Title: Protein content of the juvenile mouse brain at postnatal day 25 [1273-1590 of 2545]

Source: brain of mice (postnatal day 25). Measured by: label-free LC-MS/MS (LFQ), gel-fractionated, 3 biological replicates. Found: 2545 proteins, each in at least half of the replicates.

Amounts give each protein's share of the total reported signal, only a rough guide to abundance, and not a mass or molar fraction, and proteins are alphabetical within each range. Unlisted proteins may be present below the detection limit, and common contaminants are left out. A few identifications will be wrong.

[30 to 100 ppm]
gene	protein id	description
Abcb9	Q9JJ59	ABC-type oligopeptide transporter ABCB9
Abce1	P61222	ATP-binding cassette sub-family E member 1
Abl2	Q4JIM5	Tyrosine-protein kinase ABL2
Acad8	Q9D7B6	Isobutyryl-CoA dehydrogenase, mitochondrial
Acadsb	Q9DBL1	Short/branched chain specific acyl-CoA dehydrogenase, mitochondrial
Acat2	Q8CAY6	Acetyl-CoA acetyltransferase, cytosolic
Acsf3	Q3URE1	Malonate--CoA ligase ACSF3, mitochondrial
Actr1a	P61164	Alpha-centractin
Actr3b	Q641P0	Actin-related protein 3B
Adam11	Q9R1V4	Disintegrin and metalloproteinase domain-containing protein 11
Adap1	E9PY16	ArfGAP with dual PH domains 1
Adck1	Q9D0L4	AarF domain-containing protein kinase 1
Adcy2	Q80TL1	Adenylate cyclase type 2
Adgrb3	Q80ZF8	Adhesion G protein-coupled receptor B3
Adsl	P54822	Adenylosuccinate lyase
Afg2a/Katnal2	Q3UMC0	ATPase family gene 2 protein homolog A
Agpat4	Q8K4X7	1-acyl-sn-glycerol-3-phosphate acyltransferase delta
Agrn	A2ASQ1	Agrin
Ak4	Q9WUR9	Adenylate kinase 4, mitochondrial
Aldh1l2	Q8K009	Mitochondrial 10-formyltetrahydrofolate dehydrogenase
Aldh9a1	Q9JLJ2	4-trimethylaminobutyraldehyde dehydrogenase
Als2	Q920R0	Alsin
Ankfy1	Q810B6	Rabankyrin-5
Anks1b	Q8BIZ1	Ankyrin repeat and sterile alpha motif domain-containing protein 1B
Anpep	P97449	Aminopeptidase N
Anxa5	P48036	Annexin A5
Anxa7	Q07076	Annexin A7
Ap1m1	P35585	AP-1 complex subunit mu-1
Ap2s1	P62743	AP-2 complex subunit sigma
Apba1	B2RUJ5	Amyloid-beta A4 precursor protein-binding family A member 1
Apool	Q78IK4	MICOS complex subunit Mic27
Arpc3	Q9JM76	Actin-related protein 2/3 complex subunit 3
Arpc4	P59999	Actin-related protein 2/3 complex subunit 4
Asap2	Q7SIG6	Arf-GAP with SH3 domain, ANK repeat and PH domain-containing protein 2
Atl2	Q6PA06	Atlastin-2
Atp5f1e	P56382	ATP synthase F(1) complex subunit epsilon, mitochondrial
Atp5mk	Q78IK2	ATP synthase F(0) complex subunit k, mitochondrial
Atp5pf	P97450	ATP synthase peripheral stalk subunit F6, mitochondrial
Atp6ap1	Q9R1Q9	V-type proton ATPase subunit S1
Atrn	Q9WU60	Attractin
Bcap31	Q61335	B-cell receptor-associated protein 31
Bcat1	P24288	Branched-chain-amino-acid aminotransferase, cytosolic
Birc6	O88738	Dual E2 ubiquitin-conjugating enzyme/E3 ubiquitin-protein ligase BIRC6
Braf	P28028	Serine/threonine-protein kinase B-raf
Cab39	Q06138	Calcium-binding protein 39
Cacna1c	Q01815	Voltage-dependent L-type calcium channel subunit alpha-1C
Cacnb3	P54285	Voltage-dependent L-type calcium channel subunit beta-3
Cacng3	Q9JJV5	Voltage-dependent calcium channel gamma-3 subunit
Cacybp	Q9CXW3	Calcyclin-binding protein
Cald1	E9QA15	Caldesmon 1
Camk4	P08414	Calcium/calmodulin-dependent protein kinase type IV
Camsap1	A2AHC3	Calmodulin-regulated spectrin-associated protein 1
Carmil1	Q6EDY6	F-actin-uncapping protein LRRC16A
Ccdc47	Q9D024	PAT complex subunit CCDC47
Ccdc93	Q7TQK5	Coiled-coil domain-containing protein 93
Cdc42bpa	Q3UU96	Serine/threonine-protein kinase MRCK alpha
Chrm1	P12657	Muscarinic acetylcholine receptor M1
Clic4	Q9QYB1	Chloride intracellular channel protein 4
Clint1	Q99KN9	Clathrin interactor 1
Clpb	Q60649	Mitochondrial disaggregase
Clybl	Q8R4N0	Citramalyl-CoA lyase, mitochondrial
Cnksr2	Q80YA9	Connector enhancer of kinase suppressor of ras 2
Cnnm1	Q0GA42	Metal transporter CNNM1
Cnot1	Q6ZQ08	CCR4-NOT transcription complex subunit 1
Cnrip1	Q5M8N0	CB1 cannabinoid receptor-interacting protein 1
Cntn2	Q61330	Contactin-2
Cops2	P61202	COP9 signalosome complex subunit 2
Cops4	O88544	COP9 signalosome complex subunit 4
Coro7	Q9D2V7	Coronin-7
Cpne1	Q8C166	Copine-1
Cpne4	Q8BLR2	Copine-4
Csmd2	V9GX34	CUB and Sushi multiple domains 2
Cul4b	A2A432	Cullin-4B
D430041D05Rik	F6ZGR6	RIKEN cDNA D430041D05 gene
Dclk2	Q6PGN3	Serine/threonine-protein kinase DCLK2
Ddx39b/Ddx39a	Q9Z1N5	Spliceosome RNA helicase Ddx39b
Ddx6	P54823	Probable ATP-dependent RNA helicase DDX6
Denr	Q9CQJ6	Density-regulated protein
Dgkb	Q6NS52	Diacylglycerol kinase beta
Dgke	Q9R1C6	Diacylglycerol kinase epsilon
Dgkq	Q6P5E8	Diacylglycerol kinase theta
Dlgap4	B1AZP2	Disks large-associated protein 4
Dmd	P11531	Dystrophin
Dnaja2	Q9QYJ0	DnaJ homolog subfamily A member 2
Dynll1	P63168	Dynein light chain 1, cytoplasmic
Echs1	Q8BH95	Enoyl-CoA hydratase, mitochondrial
Eci2	Q9WUR2	Enoyl-CoA delta isomerase 2
Eef1d	P57776	Elongation factor 1-delta
Efl1	Q8C0D5	Elongation factor-like GTPase 1
Egfr	Q01279	Epidermal growth factor receptor
Ehbp1	Q69ZW3	EH domain-binding protein 1
Ehd1	Q9WVK4	EH domain-containing protein 1
Eif2s1	Q6ZWX6	Eukaryotic translation initiation factor 2 subunit 1
Eif3b	Q8JZQ9	Eukaryotic translation initiation factor 3 subunit B
Eif4h	Q9WUK2	Eukaryotic translation initiation factor 4H
Eif5a/Eif5a2	P63242	Eukaryotic translation initiation factor 5A-1
Elfn2	Q68FM6	Protein phosphatase 1 regulatory subunit 29
Elmo2	Q8BHL5	Engulfment and cell motility protein 2
Eml1	Q05BC3	Echinoderm microtubule-associated protein-like 1
Enah	Q03173	Protein enabled homolog
Ephx2	P34914	Bifunctional epoxide hydrolase 2
Epm2aip1	Q8VEH5	EPM2A-interacting protein 1
Epn2	Q8CHU3	Epsin-2
Ermn	Q5EBJ4	Ermin
Evi5l	H3BKQ3	Ecotropic viral integration site 5 like
Exoc6	Q8R313	Exocyst complex component 6
Faf2	Q3TDN2	FAS-associated factor 2
Farsa	Q8C0C7	Phenylalanine--tRNA ligase alpha subunit
Fbxl16	A2RT62	F-box/LRR-repeat protein 16
Fnbp1	Q80TY0	Formin-binding protein 1
Fus	P56959	RNA-binding protein FUS
Gabra3	P26049	Gamma-aminobutyric acid receptor subunit alpha-3
Gart	Q64737	Trifunctional purine biosynthetic protein adenosine-3
Gas7	Q60780	Growth arrest-specific protein 7
Gclc	P97494	Glutamate--cysteine ligase catalytic subunit
Gga3	Q8BMI3	ADP-ribosylation factor-binding protein GGA3
Gja1	P23242	Gap junction alpha-1 protein
Gna11	P21278	Guanine nucleotide-binding protein subunit alpha-11
Gprin3	Q8BWS5	G protein-regulated inducer of neurite outgrowth 3
Gria4	Q9Z2W8	Glutamate receptor 4
Gstm5	P48774	Glutathione S-transferase Mu 5
Hadh	Q61425	Hydroxyacyl-coenzyme A dehydrogenase, mitochondrial
Hagh	Q99KB8	Hydroxyacylglutathione hydrolase, mitochondrial
Heatr5b	Q8C547	HEAT repeat-containing protein 5B
Hibadh	Q99L13	3-hydroxyisobutyrate dehydrogenase, mitochondrial
Hnrnph1	O35737	Heterogeneous nuclear ribonucleoprotein H
Hnrnpl	Q8R081	Heterogeneous nuclear ribonucleoprotein L
Hp1bp3	Q3TEA8	Heterochromatin protein 1-binding protein 3
Hprt1	P00493	Hypoxanthine-guanine phosphoribosyltransferase
Hras	Q61411	GTPase HRas
Hsdl1	Q8BTX9	Inactive hydroxysteroid dehydrogenase-like protein 1
Hsdl2	Q2TPA8	Hydroxysteroid dehydrogenase-like protein 2
Hspa12b	Q9CZJ2	Heat shock 70 kDa protein 12B
Impact	O55091	Protein IMPACT
Iqgap1	Q9JKF1	Ras GTPase-activating-like protein IQGAP1
Isyna1	Q9JHU9	Inositol-3-phosphate synthase 1
Itga6	Q61739	Integrin alpha-6
Itgb8	Q0VBD0	Integrin beta-8
Itpka	Q8R071	Inositol-trisphosphate 3-kinase A
Jup	Q02257	Junction plakoglobin
Kars1	Q99MN1	Lysine--tRNA ligase
Kcna2	P63141	Potassium voltage-gated channel subfamily A member 2
Kcnab2	P62482	Voltage-gated potassium channel subunit beta-2
Kcnc1	P15388	Voltage-gated potassium channel KCNC1
Kcnc2	Q14B80	Voltage-gated potassium channel KCNC2
Kcnd2	Q9Z0V2	A-type voltage-gated potassium channel KCND2
Kcnj10	Q9JM63	ATP-sensitive inward rectifier potassium channel 10
Khsrp	Q3U0V1	Far upstream element-binding protein 2
Kiaa1549	Q68FD9	UPF0606 protein KIAA1549
Kidins220	E9Q9B7	Kinase D-interacting substrate of 220 kDa
Kpna3	O35344	Importin subunit alpha-4
Lama1	P19137	Laminin subunit alpha-1
Lamb2	Q61292	Laminin subunit beta-2
Lars2	Q8VDC0	Probable leucine--tRNA ligase, mitochondrial
Lcp1	Q61233	Plastin-2
Lin7a	Q8JZS0	Protein lin-7 homolog A
Lrp1b	Q9JI18	Low-density lipoprotein receptor-related protein 1B
Lrrc8a	Q80WG5	Volume-regulated anion channel subunit LRRC8A
Magi2	Q9WVQ1	Membrane-associated guanylate kinase, WW and PDZ domain-containing protein 2
Map7d1	A2AJI0	MAP7 domain-containing protein 1
Mapk10	Q61831	Mitogen-activated protein kinase 10
Mapre1	Q61166	Microtubule-associated protein RP/EB family member 1
Mark2	Q05512	Serine/threonine-protein kinase MARK2
Mars1	Q68FL6	Methionine--tRNA ligase, cytoplasmic
Matr3	Q8K310	Matrin-3
Mboat7	Q8CHK3	Membrane-bound acylglycerophosphatidylinositol O-acyltransferase MBOAT7
Mon2	Q80TL7	Protein MON2 homolog
Mrps22	Q9CXW2	Small ribosomal subunit protein mS22
Mt3	P28184	Metallothionein-3
Mtss2	Q6P9S0	Protein MTSS 2
Mtx1	P47802	Metaxin-1
Myh9	Q8VDD5	Myosin-9
Ncl	P09405	Nucleolin
Ncln	Q8VCM8	BOS complex subunit NCLN
Ndrg3	Q9QYF9	Protein NDRG3
Ndufa3	Q9CQ91	NADH dehydrogenase [ubiquinone] 1 alpha subcomplex subunit 3
Ndufa6	Q9CQZ5	NADH dehydrogenase [ubiquinone] 1 alpha subcomplex subunit 6
Ndufa7	Q9Z1P6	NADH dehydrogenase [ubiquinone] 1 alpha subcomplex subunit 7
Ndufb5	Q9CQH3	NADH dehydrogenase [ubiquinone] 1 beta subcomplex subunit 5, mitochondrial
Ndufs3	Q9DCT2	NADH dehydrogenase [ubiquinone] iron-sulfur protein 3, mitochondrial
Ndufs7	Q9DC70	NADH dehydrogenase [ubiquinone] iron-sulfur protein 7, mitochondrial
Ndufs8	Q8K3J1	NADH dehydrogenase [ubiquinone] iron-sulfur protein 8, mitochondrial
Nipsnap1	O55125	Protein NipSnap homolog 1
Nipsnap2	O55126	Protein NipSnap homolog 2
Nlrx1	Q3TL44	NLR family member X1
Nploc4	P60670	Nuclear protein localization protein 4 homolog
Nrgn	P60761	Neurogranin
Numa1	E9Q7G0	Nuclear mitotic apparatus protein 1
Numbl	O08919	Numb-like protein
Nup133	Q8R0G9	Nuclear pore complex protein Nup133
Ociad1	Q9CRD0	OCIA domain-containing protein 1
Ocrl	Q6NVF0	Inositol polyphosphate 5-phosphatase OCRL
Oga	Q9EQQ9	Protein O-GlcNAcase
Ola1	Q9CZ30	Obg-like ATPase 1
Olfm2	Q8BM13	Noelin-2
Opcml	G5E8G3	Opioid binding protein/cell adhesion molecule-like
Oplah	Q8K010	5-oxoprolinase
Oxsr1	Q6P9R2	Serine/threonine-protein kinase OSR1
Pa2g4	P50580	Proliferation-associated protein 2G4
Padi2	Q08642	Protein-arginine deiminase type-2
Pcbp2	Q61990	Poly(rC)-binding protein 2
Pdap1	Q3UHX2	28 kDa heat- and acid-stable phosphoprotein
Pde4d	Q01063	3',5'-cyclic-AMP phosphodiesterase 4D
Pdzd8	B9EJ80	PDZ domain-containing protein 8
Pea15	Q62048	Astrocytic phosphoprotein PEA-15
Pepd	Q11136	Xaa-Pro dipeptidase
Pgm3	Q9CYR6	Phosphoacetylglucosamine mutase
Pgp	Q8CHP8	Glycerol-3-phosphate phosphatase
Pgs1	Q8BHF7	CDP-diacylglycerol--glycerol-3-phosphate 3-phosphatidyltransferase, mitochondrial
Pigs	Q6PD26	GPI-anchor transamidase component PIGS
Ppfia2	Q8BSS9	Liprin-alpha-2
Ppp1r12a	Q9DBR7	Protein phosphatase 1 regulatory subunit 12A
Ppp2r5d	Q91V89	Serine/threonine-protein phosphatase 2A 56 kDa regulatory subunit
Ppp3r1	Q63810	Calcineurin subunit B type 1
Ppp6r2	Q8R3Q2	Serine/threonine-protein phosphatase 6 regulatory subunit 2
Ppp6r3	Q922D4	Serine/threonine-protein phosphatase 6 regulatory subunit 3
Prdx4	O08807	Peroxiredoxin-4
Prepl	Q8C167	Prolyl endopeptidase-like
Prkcd	P28867	Protein kinase C delta type
Prmt5	Q8CIG8	Protein arginine N-methyltransferase 5
Prpf19	Q99KP6	Pre-mRNA-processing factor 19
Prps1	Q9D7G0	Ribose-phosphate pyrophosphokinase 1
Prr36	E9PV26	Proline rich 36
Prxl2a	Q9CYH2	Peroxiredoxin-like 2A
Psma3	O70435	Proteasome subunit alpha type-3
Psmb5	O55234	Proteasome subunit beta type-5
Psmd11	Q8BG32	26S proteasome non-ATPase regulatory subunit 11
Psmd13	Q9WVJ2	26S proteasome non-ATPase regulatory subunit 13
Psmd6	Q99JI4	26S proteasome non-ATPase regulatory subunit 6
Ptcd3	Q14C51	Small ribosomal subunit protein mS39
Ptk2	P34152	Focal adhesion kinase 1
Ptprn2	P80560	Receptor-type tyrosine-protein phosphatase N2
Purb	O35295	Transcriptional regulator protein Pur-beta
Rab12	P35283	Ras-related protein Rab-12
Rab5b	P61021	Ras-related protein Rab-5B
Rab5c	P35278	Ras-related protein Rab-5C
Rab8b	P61028	Ras-related protein Rab-8B
Rala	P63321	Ras-related protein Ral-A
Ranbp2	Q9ERU9	E3 SUMO-protein ligase RanBP2
Rangap1	P46061	Ran GTPase-activating protein 1
Rasgrf1	P27671	Ras-specific guanine nucleotide-releasing factor 1
Rdh14	Q9ERI6	Retinol dehydrogenase 14
Reep5	Q60870	Receptor expression-enhancing protein 5
Rheb	Q921J2	GTP-binding protein Rheb
Rhot2	Q8JZN7	Mitochondrial Rho GTPase 2
Sacs	Q9JLC8	Sacsin
Sarm1	Q6PDS3	NAD(+) hydrolase SARM1
Sars2	Q9JJL8	Serine--tRNA ligase, mitochondrial
Scarb2	O35114	Lysosome membrane protein 2
Sccpdh	Q8R127	Saccharopine dehydrogenase-like oxidoreductase
Scyl2	Q8CFE4	SCY1-like protein 2
Sec22b	O08547	Vesicle-trafficking protein SEC22b
Sec24b	Q80ZX0	SEC24 homolog B, COPII coat complex component
Sec61a1	P61620	Protein transport protein Sec61 subunit alpha isoform 1
Sema4a	Q62178	Semaphorin-4A
Septin2	P42208	Septin-2
Serbp1	Q9CY58	SERPINE1 mRNA-binding protein 1
Shank2	Q80Z38	SH3 and multiple ankyrin repeat domains protein 2
Skt	A2AQ25	Sickle tail protein
Slc25a20	Q9Z2Z6	Mitochondrial carnitine/acylcarnitine carrier protein
Slc25a25	A2ASZ8	Mitochondrial adenyl nucleotide antiporter SLC25A25
Slc27a1	Q60714	Long-chain fatty acid transport protein 1
Slc44a2	Q8BY89	Choline transporter-like protein 2
Slc6a3	Q61327	Sodium-dependent dopamine transporter
Slc6a9	P28571	Sodium- and chloride-dependent glycine transporter 1
Slc7a10	P63115	Asc-type amino acid transporter 1
Slc7a11	Q9WTR6	Cystine/glutamate transporter
Slmap	Q3URD3	Sarcolemmal membrane-associated protein
Smc1a	Q9CU62	Structural maintenance of chromosomes protein 1A
Smc3	Q9CW03	Structural maintenance of chromosomes protein 3
Smcr8	Q3UMB5	Guanine nucleotide exchange protein SMCR8
Snx4	Q91YJ2	Sorting nexin-4
Sorcs2	Q9EPR5	VPS10 domain-containing receptor SorCS2
Specc1	Q5SXY1	Cytospin-B
Stim1	P70302	Stromal interaction molecule 1
Stoml2	Q99JB2	Stomatin-like protein 2, mitochondrial
Stx7	O70439	Syntaxin-7
Stxbp3	Q60770	Syntaxin-binding protein 3
Suclg2	Q9Z2I8	Succinate--CoA ligase [GDP-forming] subunit beta, mitochondrial
Supv3l1	Q80YD1	ATP-dependent RNA helicase SUPV3L1, mitochondrial
Surf4	Q64310	Surfeit locus protein 4
Syngap1	F6SEU4	Ras/Rap GTPase-activating protein SynGAP
Synpr	Q8BGN8	Synaptoporin
Syt3	O35681	Synaptotagmin-3
Tanc2	A2A690	Protein TANC2
Tars2	Q3UQ84	Threonine--tRNA ligase, mitochondrial
Tceal3	Q8R0A5	Transcription elongation factor A protein-like 3
Tdrkh	Q80VL1	Tudor and KH domain-containing protein
Thy1	P01831	Thy-1 membrane glycoprotein
Timm50	Q9D880	Mitochondrial import inner membrane translocase subunit TIM50
Tmem132a	Q922P8	Transmembrane protein 132A
Tmem163	Q8C996	Transmembrane protein 163
Tmem33	Q9CR67	Transmembrane protein 33
Tmpo	Q61033	Lamina-associated polypeptide 2, isoforms alpha/zeta
Tmx3	Q8BXZ1	Protein disulfide-isomerase TMX3
Tollip	Q9QZ06	Toll-interacting protein
Tom1	O88746	Target of Myb1 membrane trafficking protein
Tpm1	P58771	Tropomyosin alpha-1 chain
Tpm3	P21107	Tropomyosin alpha-3 chain
Trappc10	Q3TLI0	Trafficking protein particle complex subunit 10
Trappc11	B2RXC1	Trafficking protein particle complex subunit 11
Trappc9	Q3U0M1	Trafficking protein particle complex subunit 9
Tsc1	Q9EP53	Hamartin
Tst	P52196	Thiosulfate sulfurtransferase
Ttll12	Q3UDE2	Tubulin--tyrosine ligase-like protein 12
Twf1	Q91YR1	Twinfilin-1
Twf2	Q9Z0P5	Twinfilin-2
Txn	P10639	Thioredoxin
Txnl1	Q8CDN6	Thioredoxin-like protein 1
Uba6	Q8C7R4	Ubiquitin-like modifier-activating enzyme 6
Ube2n	P61089	Ubiquitin-conjugating enzyme E2 N
Ugt8	Q64676	2-hydroxyacylsphingosine 1-beta-galactosyltransferase
Upf1	Q9EPU0	Regulator of nonsense transcripts 1
Uqcrq	Q9CQ69	Cytochrome b-c1 complex subunit 8
Usp32	F8VPZ3	Ubiquitin carboxyl-terminal hydrolase 32
Wdr13	Q91V09	WD repeat-containing protein 13
Wipf3	P0C7L0	WAS/WASL-interacting protein family member 3
Ykt6	Q9CQW1	Synaptobrevin homolog YKT6